**Saccharomyces cerevisiae 26S proteasome regulatory subunit RPN1 (RPN1)**

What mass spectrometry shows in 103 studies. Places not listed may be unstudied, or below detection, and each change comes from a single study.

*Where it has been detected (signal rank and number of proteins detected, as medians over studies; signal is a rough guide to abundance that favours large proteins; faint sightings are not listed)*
meiotic cells [#250 of 2600 (1 study)]
cultured cells [#390 of 2900 (89 studies, middle half 270 to 530)]
colonies [#480 of 2500 (1 study)]

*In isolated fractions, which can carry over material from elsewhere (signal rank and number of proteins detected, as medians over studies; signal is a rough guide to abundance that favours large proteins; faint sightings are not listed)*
cultured cells, ribosomes [#190 of 1900 (1 study)]
cultured cells, soluble fraction [#300 of 2200 (4 studies, 270 to 520)]
cultured cells, crude membranes [#380 of 3500 (1 study)]
cultured cells, insoluble fraction [#370 of 3000 (2 studies, 300 to 430)]
cultured cells, nucleus [#430 of 3400 (2 studies, 200 to 650)]
cultured cells, chromatin [#490 of 4300 (2 studies, 480 to 500)]
cultured cells, vacuoles [#300 of 1200 (2 studies, 290 to 300)]
cultured cells, cytosol [#510 of 2600 (1 study)]
cultured cells, ER membranes, Elo3 immunoisolation [#480 of 2100 (1 study)]
cultured cells, ER membranes, Rtn1 immunoisolation [#540 of 2300 (1 study)]
cultured cells, 1,000 g pellet [#1100 of 3900 (1 study)]

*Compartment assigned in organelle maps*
proteasome [yeast cells]

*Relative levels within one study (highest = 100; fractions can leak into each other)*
fractions of cultured cells: whole 100, crude membranes 42, ER membranes, Rtn1 immunoisolation 39, carbonate-washed membranes 21
fractions of cultured cells: cytosol 100, 1,000 g pellet 56, 3,000 g pellet 46, 6,000 g pellet 36, down to 78,000 g pellet 20

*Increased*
nitrogen limitation (C/N 50) vs carbon limitation — Saccharomyces cerevisiae chemostat cultures at dilution rate 0.2 per hour — 1.6× (n=2)
37 °C for 60 min vs 25 °C, Hsf1-depleted Msn2/4-deleted cells — Saccharomyces cerevisiae cells — 1.5× (n=3)
Hsf1 depletion with Msn2/Msn4 deletion vs wild type, at 37 °C for 60 min — Saccharomyces cerevisiae cells — 1.6× (n=3)

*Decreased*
rpn4 deletion vs wild type, both untreated — wild-type Saccharomyces cerevisiae cells grown in SCD medium — 1.6× (n=4)

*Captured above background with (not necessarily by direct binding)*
wild-type uS5-FTP pull-down vs FTP alone — FTP affinity purifications from Saccharomyces cerevisiae cells — quantified only in uS5 wild type (n=4)
Mcm4-GFP pull-down vs untagged control, both untreated — GFP-trap pull-downs from Saccharomyces cerevisiae W303 cells — 7.2× (n=4)
Mcm4-GFP pull-down vs untagged control, both with MMS — GFP-trap pull-downs from Saccharomyces cerevisiae W303 cells — 5.8× (n=3)

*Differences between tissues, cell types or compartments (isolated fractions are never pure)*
pellet vs supernatant fraction, unstressed — high-speed sedimentation fractions of cross-linked lysate of Saccharomyces cerevisiae cells expressing Myc-tagged Tpk3 — 17× lower (n=3)
Elo3-isolated ER membranes vs whole cell lysate — Saccharomyces cerevisiae cells expressing Elo3 bait grown in SCD complete medium — 1.9× lower (n=3)
Rtn1-isolated ER membranes vs whole cell lysate — Saccharomyces cerevisiae cells expressing Rtn1 bait grown in SCD complete medium — 2.2× lower (n=3)

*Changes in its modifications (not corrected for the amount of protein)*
S16 phosphorylation (P38764): 8 days of starvation vs exponential growth, both untreated — Saccharomyces cerevisiae cells grown in SD medium — quantified only in day 8 untreated (n=3)
S178 phosphorylation (P38764): starvation vs exponential growth — Saccharomyces cerevisiae BY4741 cells — 1.7× lower (n=2)
S187 phosphorylation (P38764): 8 days of starvation vs exponential growth, both untreated — Saccharomyces cerevisiae cells grown in SD medium — 4.3× higher (n=3)
S19 phosphorylation (P38764): starvation vs exponential growth — Saccharomyces cerevisiae BY4741 cells — 2.1× lower (n=2)
T24 phosphorylation (P38764): starvation vs exponential growth — Saccharomyces cerevisiae BY4741 cells — 2× lower (n=2)